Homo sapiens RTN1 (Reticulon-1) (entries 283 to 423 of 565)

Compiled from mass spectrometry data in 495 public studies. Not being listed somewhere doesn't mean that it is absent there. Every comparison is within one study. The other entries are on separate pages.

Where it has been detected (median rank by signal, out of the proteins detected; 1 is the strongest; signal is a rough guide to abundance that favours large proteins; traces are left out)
• skin	rank 3300 of 5200 (3 studies, 2600 to 3400)
• KM12L4a cells	rank 3400 of 5600 (1 study)
• RKO cells	rank 3900 of 7200 (2 studies, 3400 to 4300)
• MM.1S cells	rank 3800 of 7100 (2 studies, 2400 to 5300)
• giant cell tumor of bone cells	rank 3800 of 7000 (1 study)
• vertebra bone marrow	rank 3400 of 5400 (1 study)
• mammary epithelial and breast cancer cell lines	rank 3000 of 4300 (1 study)
• carotid atherosclerotic plaque	rank 3100 of 4400 (1 study)
• mobilized peripheral blood CD34+ cells	rank 4300 of 8300 (1 study)
• embryonic stem cells	rank 4400 of 9000 (1 study)
• EOL-1 cells	rank 3600 of 5900 (1 study)
• Calu-3 cells (Homo sapiens with Severe acute respiratory syndrome coronavirus 2)	rank 4100 of 7400 (1 study)
• U937 cells	rank 4000 of 7300 (1 study)
• NB4 cells	rank 3700 of 6000 (1 study)
• testis	rank 3700 of 5700 (1 study)
• tumor	rank 3900 of 6200 (1 study)
• pelvis	rank 3600 of 5400 (1 study)
• ovarian tumor	rank 4300 of 7300 (3 studies, 2800 to 4700)
• Caco-2 cells	rank 4300 of 7400 (1 study)
• prostate cancer organoids	rank 4300 of 7100 (1 study)
• liver sinusoidal endothelial cells	rank 4200 of 6800 (1 study)
• OCI-AML2 cells	rank 4000 of 6100 (1 study)
• SEM cells	rank 4600 of 8100 (1 study)
• HFF-1 cells	rank 3700 of 5400 (1 study)
• embryoid bodies	rank 5000 of 9500 (1 study)
• enteroids	rank 4100 of 6300 (1 study)
• liver metastasis	rank 4400 of 7000 (1 study)
• NCI-H1568 cells	rank 4500 of 7200 (1 study)
• Flp-In T-REx 293 cells	rank 4900 of 8300 (1 study)
• cardiac organoids	rank 4400 of 6600 (1 study)
• T-REx-293 cells	rank 5200 of 8900 (1 study)
• A-498 cells	rank 4800 of 7400 (1 study)
• A549-hACE2 cells (Homo sapiens with Severe acute respiratory syndrome coronavirus 2)	rank 4600 of 6700 (1 study)
• A549-hACE2 cells	rank 4600 of 6700 (1 study)
• retinal pigment epithelium	rank 4800 of 7100 (1 study)
• head and neck squamous cell carcinoma tumor	rank 5600 of 9200 (1 study)
• foreskin fibroblasts	rank 5000 of 7200 (1 study)
• 293T cells	rank 5100 of 7600 (1 study)
• Caco-2 cells (Homo sapiens with Severe acute respiratory syndrome coronavirus 2)	rank 5100 of 7400 (1 study)
• 293T cells (Homo sapiens with Severe acute respiratory syndrome coronavirus 2)	rank 5200 of 7600 (1 study)
• Huh7 cells	rank 5200 of 7600 (3 studies, 850 to 5700)
• prostate cancer cells	rank 6400 of 9600 (1 study)
• 1321N1 cells	rank 7500 of 11000 (1 study)

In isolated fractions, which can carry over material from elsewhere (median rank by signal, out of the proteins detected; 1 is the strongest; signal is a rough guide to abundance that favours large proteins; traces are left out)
• fetal cortex cerebroids, insoluble extracellular matrix fraction	rank 54 of 2500 (1 study)
• hippocampus, lysis buffer extract	rank 91 of 4300 (1 study)
• brain white matter, myelin	rank 120 of 4600 (1 study)
• caudate nucleus, extracellular vesicles	rank 58 of 840 (1 study)
• hippocampus, extracellular vesicles	rank 63 of 870 (1 study)
• hippocampus, RIPA buffer extract	rank 140 of 4200 (1 study)
• prefrontal cortex, small extracellular vesicles	rank 50 of 510 (1 study)
• SH-SY5Y cells, cell surface	rank 110 of 2300 (1 study)
• prefrontal cortex, extracellular vesicles	rank 72 of 820 (1 study)
• adipocytes, extracellular vesicles	rank 78 of 920 (1 study)
• HEK293T cells, SEC61b-positive ER membrane vesicles	rank 110 of 1700 (1 study)
• neuroblastoma xenograft, plasma membrane	rank 220 of 4300 (1 study)
• cerebral cortex, synaptoneurosomes	rank 250 of 5400 (1 study)
• spinal cord, synaptoneurosomes	rank 260 of 5500 (1 study)
• induced pluripotent stem cells, mitochondria-enriched membranes	rank 200 of 3300 (1 study)
• middle frontal gyrus, membranes	rank 160 of 1700 (1 study)
• SH-SY5Y cells, extracellular neuromelanin-like granules	rank 180 of 1900 (1 study)
• frontal cortex, high-speed pellet	rank 140 of 1100 (1 study)
• angular gyrus, Sarkosyl-soluble fraction	rank 290 of 4000 (1 study)
• fetal cortex cerebroids, soluble ECM fraction	rank 240 of 2800 (1 study)
• cerebral cortex, synaptosomes	rank 140 of 840 (1 study)
• HEK293T cells, REEP5-positive ER membrane vesicles	rank 310 of 3700 (1 study)
• Huh7 cells, cytoplasm	rank 400 of 5700 (1 study)
• prefrontal cortex, large extracellular vesicles	rank 180 of 1100 (1 study)
• NBL-S cells, plasma membrane	rank 380 of 4800 (1 study)
• cerebral cortex, sarkosyl-insoluble fraction	rank 240 of 1800 (1 study)
• cerebral organoids, extracellular vesicles	rank 200 of 1300 (1 study)
• frontal cortex, sarkosyl-insoluble fraction	rank 220 of 1400 (2 studies, 120 to 310)
• iPSC-derived motor neurons, synaptosomes	rank 330 of 3300 (1 study)
• cerebral cortex, microvessels	rank 450 of 6100 (1 study)
• white matter, extracellular vesicles	rank 370 of 3500 (1 study)
• SH-SY5Y cells, plasma membrane	rank 480 of 4600 (1 study)
• substantia nigra pars compacta, neuromelanin granules	rank 250 of 1200 (1 study)
• brain, total lysate	rank 240 of 1100 (1 study)
• frontal cortex, aggregate-depleted supernatant	rank 300 of 1500 (1 study)
• spinal microtissues, culture medium	rank 230 of 830 (1 study)
• retina, lysis buffer extract	rank 540 of 4400 (1 study)
• IMR-5 cells, plasma membrane	rank 540 of 4500 (1 study)
• ARPE-19 cells, late endosomes	rank 400 of 2400 (1 study)
• THP-1 macrophages, lipid droplets	rank 340 of 1600 (1 study)
• fetal cortex cerebroids, cellular CHAPS-soluble fraction	rank 460 of 2700 (1 study)
• brain, extracellular vesicles	rank 450 of 2400 (2 studies, 290 to 620)
• angular gyrus, sarkosyl-insoluble fraction	rank 810 of 7500 (1 study)
• retina, RIPA buffer extract	rank 640 of 4600 (1 study)
• NB-EBC1 cells, plasma membrane	rank 680 of 5000 (1 study)
• breast adipose tissue, extracellular vesicles	rank 470 of 2300 (1 study)
• SHEP21N cells, membranes	rank 660 of 3200 (1 study)
• blood plasma, extracellular vesicles	rank 640 of 2700 (2 studies, 580 to 710)
• HEK293T cells, microsomes	rank 960 of 5600 (1 study)
• MEG-01 cells, secretome	rank 680 of 2300 (1 study)
• liver, microsomes	rank 900 of 3800 (1 study)
• HEK293F cells, microsomes	rank 950 of 3500 (1 study)
• NGP cells, plasma membrane	rank 1500 of 5500 (1 study)

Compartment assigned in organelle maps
• endoplasmic reticulum	MRC-5 cells, fibroblasts, HEK293 cells, iNeurons
• cytoplasm (UniProt gives endoplasmic reticulum and Golgi)	MRC-5 cells, fibroblasts

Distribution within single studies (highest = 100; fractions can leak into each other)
• HCC1187 cells 100, HCC70 cells 74, HCC1937 cells 64, SK-BR-3 cells 62, down to HCC1569 cells 42
• MDA-MB-157 cells 100, HCC1419 cells 69, SUM149PT cells 60, BT-20 cells 56, down to CAL-51 cells 37
• MDA-MB-453 cells 100, HCC1599 cells 18, SUM185PE cells 15, HCC2157 cells 15, down to BT-549 cells 12
• cortical neurons 100
• Kupffer cells 100, hepatocytes 83, hepatic stellate cells 83, liver sinusoidal endothelial cells 4
• SET-2 cells 100, HEL92.1.7 cells 74, UT-7 cells 14, SKM-1 cells 10, down to U-937 cells 1
• MOLT-14 cells 100, Jurkat cells 76, A3 cells 49, MOLT-4 cells 40, down to HPB-ALL cells 17
• COR-L24 cells 100, TT cells 87, KYSE-270 cells 62, SU.86.86 cells 36
• vertebra 100, skull 55, pelvis 30
• LPS141 cells 100, BLM cells 33
• fractions of neural stem cells: cytosol 100, whole 84, nucleus 44
• fractions of HEK293T cells: REEP5-positive ER membrane vesicles 100, microsomes 11, whole 4
• fractions of HEK293T cells: SEC61b-positive ER membrane vesicles 100, microsomes 12, whole 4
• fractions of MDA-MB-231 cells: large extracellular vesicles 100, motile vesicles 28, blebbisomes 20, small extracellular vesicles 20

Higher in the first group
• activated platelet-rich plasma vs platelet-poor plasma, in blood plasma fractions of elderly patients after depletion of abundant proteins: 9.1-fold (n=32)
• day 43 vs day 0 of differentiation, in human cerebral organoids derived from stem cells: 1.3-fold (n=4)
• day 70 vs day 0 of differentiation, in human cerebral organoids derived from stem cells: 2.4-fold (n=4)
• day 120 vs day 0 of differentiation, in human cerebral organoids derived from stem cells: 2.4-fold (n=4)
• neurons vs neural progenitor cells, in cortical neurons differentiated from human induced pluripotent stem cells vs neural progenitor cells differentiated from human induced pluripotent stem cells: quantified only in Neurons (n=6)
• cortical organoids (IDMA medium) vs undifferentiated iPSCs, in 10-week cortical organoids differentiated from human induced pluripotent stem cells vs human induced pluripotent stem cells (UCLiOO017-A-1 line): 270-fold (n=3)
• cortical organoids (BrainPhys medium) vs undifferentiated iPSCs, in 10-week cortical organoids differentiated from human induced pluripotent stem cells vs human induced pluripotent stem cells (UCLiOO017-A-1 line): 200-fold (n=3)
• STM METTL3 inhibitor vs DMSO, in cultured human cells: 1.4-fold (n=4)
• LIN28B siRNA vs non-targeting control siRNA, in human Daoy medulloblastoma cells: 1.8-fold (n=3)
• 14 days of differentiation (PBS) vs undifferentiated, in human neural stem cells differentiated in culture for 14 days vs human neural stem cells in culture: 4.8-fold (n=3)
• 30 days of differentiation vs undifferentiated stem cells, in human neocortex-derived neuroepithelial stem cell cultures: 16-fold (n=3)
• 60 days of differentiation vs undifferentiated stem cells, in human neocortex-derived neuroepithelial stem cell cultures: 8.7-fold (n=3)
• 90 days of differentiation vs undifferentiated stem cells, in human neocortex-derived neuroepithelial stem cell cultures: 6.2-fold (n=3)
• 120 days of differentiation vs undifferentiated stem cells, in human neocortex-derived neuroepithelial stem cell cultures: 14-fold (n=2)
• cAmbly vs untreated, in human SH-SY5Y cells differentiated into sensory-like neurons: 2.6-fold (n=5)
• rosiglitazone vs solvent control, in adipocytes differentiated in culture from stromal vascular fraction cells of human subcutaneous adipose tissue: 2.2-fold (n=7)
• 5 µM FRB44 vs untreated, in patient-derived GNS166 glioma stem cells cultured as adherent neural stem cell cultures: 2.1-fold (n=4)
• 5 µM FRB56 vs untreated, in patient-derived GNS166 glioma stem cells cultured as adherent neural stem cell cultures: 1.8-fold (n=4)
• YRDC knockdown vs control knockdown, both in high threonine medium, in human GSC456 glioblastoma stem cells: 1.4-fold (n=4)
• MRPS27 knockout vs wild type, in human HEK293 cells: 2.3-fold (n=4)
• ATPAF1, ATPAF2 and FMC1 triple knockout vs wild type, in mitoplasts from human HEK293 cells: 1.8-fold (n=2)
• chronic heat stress 39 °C for 1 day vs 37 °C, wild type, in human HEK293T cells: 2.6-fold (n=3)
• chronic heat stress 39 °C for 4 days vs 37 °C, wild type, in human HEK293T cells: 2.6-fold (n=3)
• chronic heat stress 39 °C for 1 day vs 37 °C, Hsp90α knockout, in human HEK293T cells: 1.6-fold (n=3)
• chronic heat stress 39 °C for 4 days vs 37 °C, Hsp90α knockout, in human HEK293T cells: 3-fold (n=3)
• chronic heat stress 39 °C for 4 days vs 37 °C, Hsp90β knockout, in human HEK293T cells: 1.7-fold (n=3)
• HNF4A DNA-binding domain deletion vs wild type, at day 9, in hepatic progenitor cells (day 9 of differentiation) derived from human embryonic stem cells: quantified only in Day 9 DBD mutant (n=4)
• HNF4A SUMO consensus motif mutant (K365R, D367A) vs wild type, at day 9, in hepatic progenitor cells (day 9 of differentiation) derived from human embryonic stem cells: quantified only in Day 9 SUMO mutant (n=4)
• HCMV infection (72 h) vs mock, in wild-type cells, in human HFF-1 foreskin fibroblasts: 2-fold (n=4)